Title: PS 34:4

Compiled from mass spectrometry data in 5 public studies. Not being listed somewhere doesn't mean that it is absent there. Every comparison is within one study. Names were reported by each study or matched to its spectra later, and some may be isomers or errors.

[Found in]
* leaf (Arabidopsis thaliana)  1 study
* root (Arabidopsis thaliana)  1 study
* head (Drosophila melanogaster)  1 study
* BT-549 cells (Homo sapiens)  1 study
* MIA PaCa-2 cells (Homo sapiens)  1 study
* skeletal muscle (Mus musculus)  1 study

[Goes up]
* eleostearic acid (25 µM, 8 h) vs vehicle, both with non-targeting siRNA [human BT-549 breast cancer cells]: 6.9× (n=3)
* eleostearic acid (25 µM, 8 h) vs vehicle, both with ACSL1 siRNA [human BT-549 breast cancer cells]: 7.3× (n=3)